**Pre-mRNA-processing factor 17 (At1g10580) in Arabidopsis thaliana**

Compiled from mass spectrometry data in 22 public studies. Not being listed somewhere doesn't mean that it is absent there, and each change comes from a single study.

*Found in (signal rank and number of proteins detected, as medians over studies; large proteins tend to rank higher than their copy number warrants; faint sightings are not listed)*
  embryo — #910 of 1900 (1 study)
  root — #2000 of 6200 (2 studies, 1800 to 2200)
  seedling — #2500 of 5800 (5 studies, 760 to 4200)
  mature pollen — #2200 of 3700 (1 study)
  shoot — #2300 of 3700 (1 study)
  leaf — #2500 of 4300 (1 study)
  whole plant — #2900 of 5100 (2 studies, 1600 to 4100)
  seed — #3600 of 7800 (1 study)
  cell suspension culture — #3200 of 4800 (1 study)

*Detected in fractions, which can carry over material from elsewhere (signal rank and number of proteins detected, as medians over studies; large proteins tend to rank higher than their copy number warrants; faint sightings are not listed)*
  leaf nuclei, nuclear extract — #230 of 1600 (1 study)
  inflorescence, nuclei-enriched extract — #430 of 3200 (1 study)
  cultured cells, clathrin-coated vesicles — #820 of 3400 (1 study)
  root, plasma membrane — #1100 of 4800 (1 study)

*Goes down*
  72 h white light vs 0 h (etiolated) — whole seedlings of Arabidopsis thaliana Col-0 grown 3 days in the dark — 5.3-fold (n=3)
  carbon starvation vs control with carbon — Arabidopsis thaliana Col-0 plants — quantified only in control (n=4)
  nitrogen starvation vs control with nitrogen, in atg5 knockout — Arabidopsis thaliana plants — 1.8-fold (n=4)

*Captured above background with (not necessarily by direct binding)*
  GBPL3-TurboID-3HA pull-down vs wild-type control pull-down — streptavidin pull-downs from biotin-treated 7-day-old Arabidopsis thaliana seedlings — quantified only in GBPL3 bait (n=2)
  ACINUS-TurboID vs TurboID-YFP control — streptavidin pull-downs from 10-day-old Arabidopsis thaliana seedlings — 13-fold (n=3)
  ACINUSΔRSB-TurboID vs TurboID-YFP control — streptavidin pull-downs from 10-day-old Arabidopsis thaliana seedlings — 3.5-fold (n=3)
  PININ-TurboID vs TurboID-YFP control — streptavidin pull-downs from 10-day-old Arabidopsis thaliana seedlings — 80-fold (n=3)
  SR45-TurboID vs TurboID-YFP control — streptavidin pull-downs from 10-day-old Arabidopsis thaliana seedlings — 33-fold (n=3)
  ACINUS-VENUS-TurboID pull-down vs YFP-TurboID control pull-down — anti-GFP pull-downs from nucleus-enriched extracts of 10-day-old Arabidopsis thaliana seedlings — quantified only in ACINUS bait (n=3)
  ACINUS ΔRSB-TurboID pull-down vs YFP-TurboID control — streptavidin pull-downs from biotin-treated Arabidopsis thaliana seedlings expressing TurboID fusions — 2.6-fold (n=3)
  RSB-TurboID pull-down vs YFP-TurboID control — streptavidin pull-downs from biotin-treated Arabidopsis thaliana seedlings expressing TurboID fusions — 4.5-fold (n=3)